**Zymomonas mobilis ZMO0847 – Carbohydrate-selective porin OprB**

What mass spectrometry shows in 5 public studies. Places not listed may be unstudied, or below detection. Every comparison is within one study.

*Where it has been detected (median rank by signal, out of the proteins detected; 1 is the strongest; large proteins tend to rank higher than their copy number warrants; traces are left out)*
* cultured cells  rank 220 of 1500 (5 studies, 160 to 280)

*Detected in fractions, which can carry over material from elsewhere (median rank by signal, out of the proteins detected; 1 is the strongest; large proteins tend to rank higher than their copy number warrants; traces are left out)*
* cultured cells, culture medium  rank 220 of 1200 (1 study)

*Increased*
* cellobiose-adapted growth vs glucose growth, in cell pellets of Zymomonas mobilis ZM4 expressing Caulobacter crescentus glycosyl hydrolase GH3: 3.3× (n=3)
* sucrose-adapted growth vs glucose growth, in cell pellets of Zymomonas mobilis ZM4 expressing Caulobacter crescentus glycosyl hydrolase GH3: 2.6× (n=3)
* cellobiose-adapted growth vs glucose growth, in extracellular fraction (culture supernatant) of Zymomonas mobilis ZM4 expressing Caulobacter crescentus glycosyl hydrolase GH3: 3.3× (n=3)
* sucrose-adapted growth vs glucose growth, in extracellular fraction (culture supernatant) of Zymomonas mobilis ZM4 expressing Caulobacter crescentus glycosyl hydrolase GH3: 3× (n=3)
* minimal vs rich medium, anaerobic, growth phase, in Zymomonas mobilis ZM4 cells grown in minimal medium with glucose vs Zymomonas mobilis ZM4 cells grown in rich medium with glucose: 1.5× (n=3)
* 0.1 M isobutanol vs untreated minimal medium, in Zymomonas mobilis ZM4 cultures grown anaerobically: 1.6× (n=4)

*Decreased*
* aerobic vs anaerobic growth, rich medium, growth phase, in Zymomonas mobilis ZM4 cells grown in rich medium with glucose: 1.6× (n=3)
* aerobic vs anaerobic growth, rich medium, stationary phase, in Zymomonas mobilis ZM4 cells grown in rich medium with glucose: 2.3× (n=3)
* 100% hydrolysate vs minimal medium, in Zymomonas mobilis ZM4 cultures grown anaerobically: 1.8× (n=3)